# nagB (glucosamine-6-phosphate deaminase) in Vibrio parahaemolyticus

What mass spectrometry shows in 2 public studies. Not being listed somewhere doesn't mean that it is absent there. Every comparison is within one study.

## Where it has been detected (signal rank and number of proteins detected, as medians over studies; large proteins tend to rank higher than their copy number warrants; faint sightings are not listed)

biofilm | rank 650 of 1600 (1 study)
cultured cells | rank 810 of 2200 (1 study)

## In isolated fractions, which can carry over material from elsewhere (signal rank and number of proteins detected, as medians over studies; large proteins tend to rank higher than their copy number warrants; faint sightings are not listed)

cultured cells, culture medium | rank 160 of 1200 (1 study)